Schizosaccharomyces pombe Ribosomal RNA small subunit methyltransferase mra1 (mra1)

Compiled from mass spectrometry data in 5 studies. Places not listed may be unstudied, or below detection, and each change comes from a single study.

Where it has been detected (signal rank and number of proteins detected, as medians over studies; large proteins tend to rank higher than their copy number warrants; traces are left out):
* cultured cells: rank 1100 of 2400 (3 studies, 860 to 1400)

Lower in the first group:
* fission yeast p41-nmt1:slp1 cells grown in EMM | thiamine (6 h, slp1 repression) vs 0 h | 1.7-fold (n=4)
* Schizosaccharomyces pombe whole-cell lysates | phosphate-free medium for 4 h vs before starvation | 1.4-fold
* Schizosaccharomyces pombe whole-cell lysates | phosphate-free medium for 8 h vs before starvation | 1.4-fold
* Schizosaccharomyces pombe whole-cell lysates | phosphate-free medium for 12 h vs before starvation | 1.3-fold
* culture medium of Schizosaccharomyces pombe cells grown in defined synthetic medium for 12 h | phosphate starvation for 12 h vs phosphate-replete medium | 1.6-fold (n=3)